**Acsl5 (Long-chain-fatty-acid--CoA ligase 5), Rattus norvegicus [O88813]**

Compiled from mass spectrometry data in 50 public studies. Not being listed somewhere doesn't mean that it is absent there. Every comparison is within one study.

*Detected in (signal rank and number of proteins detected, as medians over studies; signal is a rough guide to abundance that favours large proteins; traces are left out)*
• liver — no. 340 of 3300 (13 studies, middle half 260 to 420)
• primary hepatocytes — no. 650 of 2200 (1 study)
• lung — no. 1000 of 5100 (3 studies, 860 to 2100)
• skeletal muscle — no. 610 of 1700 (1 study)
• NR8383 cells — no. 930 of 3700 (2 studies, 800 to 1100)
• liver microtissues — no. 460 of 880 (1 study)
• cultured neuronal cells — no. 1500 of 6300 (1 study)
• INS-1 832/13 cells — no. 1100 of 3200 (1 study)
• INS-1 cells — no. 1500 of 5000 (1 study)
• thymus — no. 1300 of 3800 (1 study)
• blood — no. 760 of 1400 (1 study)
• NR8383 macrophages — no. 760 of 1300 (1 study)
• cardiomyocyte-neuron co-culture — no. 1200 of 2500 (1 study)
• cardiomyocytes — no. 1900 of 5500 (1 study)
• astrocytes — no. 1700 of 3700 (1 study)
• INS-1E cells — no. 2900 of 10000 (1 study)
• lateral septum — no. 1800 of 3800 (1 study)
• R28 cells — no. 2000 of 4200 (1 study)
• spleen — no. 1600 of 2600 (1 study)
• frontal cortex — no. 2600 of 6700 (1 study)
• kidney — no. 2500 of 5300 (2 studies, 880 to 4100)
• prostate — no. 2200 of 3900 (1 study)
• atrial cardiomyocytes — no. 2400 of 4400 (1 study)
• cardiac fibroblasts — no. 1900 of 2800 (1 study)
• testis — no. 2000 of 2900 (1 study)
• primitive heart tube — no. 3300 of 7100 (1 study)
• bone marrow mesenchymal stromal cells — no. 3300 of 7300 (1 study)
• submandibular gland — no. 3000 of 4700 (1 study)
• hippocampus — no. 4100 of 8500 (2 studies, 3300 to 4900)
• spinal cord — no. 3400 of 5700 (2 studies, 3200 to 3700)
• heart primordium — no. 4100 of 7200 (1 study)
• brain — no. 3600 of 5500 (2 studies, 1800 to 5400)
• neurointermediate lobe of pituitary — no. 4200 of 7000 (1 study)
• glomerulus — no. 4300 of 6200 (1 study)

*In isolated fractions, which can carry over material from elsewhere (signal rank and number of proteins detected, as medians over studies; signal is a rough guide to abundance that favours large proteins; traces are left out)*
• liver, microsomes — no. 140 of 5400 (1 study)
• kidney, mitochondria — no. 190 of 810 (1 study)
• L6 myoblasts, membranes — no. 960 of 6200 (1 study)
• INS-1E cells, membranes — no. 1400 of 9300 (1 study)

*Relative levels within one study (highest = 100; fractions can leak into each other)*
• liver 100, heart 41, skeletal muscle 38, lung 23, down to testis 4
• lung 100, kidney 28
• fractions of INS-1E cells: membranes 100, whole 38, nucleus 17, cytoplasm 2

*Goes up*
• colonic epithelial cells isolated from male Wistar Munich rats | bile acid diet (1% w/w, 10 days) vs control diet | 1.4x (n=5)

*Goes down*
• angiotumoroids of primary rat breast tumor cells co-cultured with adipose-derived microvascular fragments in low-attachment culture vs spheroids of primary rat breast tumor cells grown in low-attachment culture | angiotumoroid (tumor cells plus microvascular fragments) vs tumor cell spheroid | 1.6x (n=4)
• membrane-enriched fraction of rat L6 myoblast cell line differentiated into myotubes | 1 day of differentiation vs undifferentiated myoblasts | 1.4x (n=3)
• membrane-enriched fraction of rat L6 myoblast cell line differentiated into myotubes | 3 days of differentiation vs undifferentiated myoblasts | 2.5x (n=3)
• membrane-enriched fraction of rat L6 myoblast cell line differentiated into myotubes | 7-day myotubes vs undifferentiated myoblasts | 3.4x (n=3)

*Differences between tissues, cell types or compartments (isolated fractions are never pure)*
• Rattus norvegicus | brain vs liver | 13x lower (n=3)
• Rattus norvegicus INS-1E cells | cytoplasm vs total lysate | 30x lower (n=3)
• Rattus norvegicus INS-1E cells | membrane fraction vs total lysate | 2.1x higher (n=3)
• Rattus norvegicus INS-1E cells | nucleus vs total lysate | 2.4x lower (n=3)
• Rattus norvegicus | kidney vs liver | 3.3x lower (n=3)
• Rattus norvegicus | liver vs brain | 13x higher (n=8, technical repeats)
• Rattus norvegicus | lung vs kidney | 3.3x higher (n=4)
• Rattus norvegicus | testis vs liver, both fresh frozen | 25x lower (n=4)